# U3KQV3 (PPM-type phosphatase domain-containing protein) in Homo sapiens

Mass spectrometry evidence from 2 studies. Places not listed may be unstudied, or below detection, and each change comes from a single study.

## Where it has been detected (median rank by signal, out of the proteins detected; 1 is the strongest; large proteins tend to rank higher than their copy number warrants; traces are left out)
786-O cells  #830 of 1600 (1 study)
K029A cells  #1800 of 6300 (1 study)
Caki-1 cells  #1100 of 2200 (1 study)

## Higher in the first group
chronically BRAF-inhibitor adapted human K029A melanoma cells; pitavastatin (24 h) vs DMSO, in LacZ-expressing cells: 1.4x (n=3)